**Zymomonas mobilis ZMO1993 (Alcohol dehydrogenase GroES domain protein)**

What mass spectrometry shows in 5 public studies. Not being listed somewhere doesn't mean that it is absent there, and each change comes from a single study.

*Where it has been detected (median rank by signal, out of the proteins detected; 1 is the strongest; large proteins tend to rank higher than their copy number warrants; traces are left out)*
• cultured cells | rank 400 of 1500 (5 studies, 360 to 570)

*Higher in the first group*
• cell pellets of Zymomonas mobilis ZM4 expressing Caulobacter crescentus glycosyl hydrolase GH3 | cellobiose-adapted growth vs glucose growth | 2.3x (n=3)
• Zymomonas mobilis ZM4 cells grown in rich medium with glucose | aerobic vs anaerobic growth, rich medium, growth phase | 1.5x (n=3)
• Zymomonas mobilis ZM4 cells grown in rich medium with glucose | aerobic vs anaerobic growth, rich medium, stationary phase | 2.1x (n=3)
• Zymomonas mobilis ZM4 cultures grown anaerobically | 100% hydrolysate vs minimal medium | 2.2x (n=3)
• Zymomonas mobilis ZM4 cultures grown anaerobically | 0.8 M ethanol vs untreated minimal medium | 1.6x (n=3)
• Zymomonas mobilis ZM4 cultures grown anaerobically | 0.1 M isobutanol vs untreated minimal medium | 1.9x (n=4)
• Zymomonas mobilis ZM4 cultures grown anaerobically | 0.15 M isobutanol vs untreated minimal medium | 3.3x (n=4)